Arabidopsis thaliana GDI1 Guanosine nucleotide diphosphate dissociation inhibitor 1 [Q96254]

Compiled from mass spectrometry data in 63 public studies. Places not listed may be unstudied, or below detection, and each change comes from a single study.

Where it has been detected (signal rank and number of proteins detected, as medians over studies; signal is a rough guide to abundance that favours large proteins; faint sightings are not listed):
leaf epidermis — rank 310 of 3700 (1 study)
cultured cells — rank 340 of 3500 (3 studies, 130 to 420)
leaf epidermis (Arabidopsis thaliana with Fusarium graminearum) — rank 340 of 3600 (1 study)
dry seed — rank 310 of 2800 (1 study)
cell suspension culture — rank 530 of 4800 (1 study)
seed — rank 330 of 1400 (3 studies, 250 to 530)
whole plant — rank 730 of 4600 (5 studies, 380 to 4300)
seedling — rank 860 of 3800 (20 studies, middle half 640 to 1100)
root — rank 1100 of 5700 (6 studies, 570 to 2400)
shoot — rank 1000 of 4400 (5 studies, 400 to 1600)
leaf — rank 980 of 2800 (11 studies, middle half 790 to 1200)
rosette — rank 1200 of 3100 (4 studies, 380 to 2400)
seedling (Arabidopsis thaliana with Actinacidiphila bryophytorum) — rank 1200 of 2400 (1 study)
seedling (Arabidopsis thaliana with Actinacidiphila cocklensis) — rank 1200 of 2400 (1 study)
mature pollen — rank 1800 of 3700 (1 study)

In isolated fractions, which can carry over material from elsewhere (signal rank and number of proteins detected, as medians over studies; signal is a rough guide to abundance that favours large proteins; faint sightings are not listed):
chloroplasts — rank 370 of 3700 (1 study)
cell suspension culture, soluble fraction — rank 520 of 6000 (1 study)
hypocotyl, cytosol — rank 420 of 2900 (1 study)
cultured cells, clathrin-coated vesicles — rank 930 of 3400 (1 study)
seed, monosomes — rank 1300 of 6300 (1 study)

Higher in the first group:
cold (5 °C, 7 days) in the dark vs 20 °C at standard light, both with dexamethasone, in leaves of hydroponically grown Arabidopsis thaliana plants carrying dexamethasone-inducible HvCKX2 (DEX:CKX): 2.8×
G. diazotrophicus PAL5 volatiles (21 days) vs no volatiles, in roots of Arabidopsis thaliana seedlings: 3× (n=3)
Cvi-0 vs Col-0, imbibed seeds, monosomal fraction, in seeds of Arabidopsis thaliana accession Cvi-0 vs seeds of Arabidopsis thaliana accession Col-0: 2.1× (n=3)
var1-1 mutant vs wild type, under cold stress at 12 °C, in whole Arabidopsis thaliana plants: 1.5× (n=3)

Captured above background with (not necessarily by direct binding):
TurboID-ROP6 pull-down vs TurboID-YFP alone, both IAA-treated, in streptavidin pull-downs from 7-day-old Arabidopsis thaliana seedlings expressing TurboID-Venus-ROP6 vs streptavidin pull-downs from 7-day-old Arabidopsis thaliana seedlings expressing TurboID-YFP: quantified only in ROP6 IAA (n=3)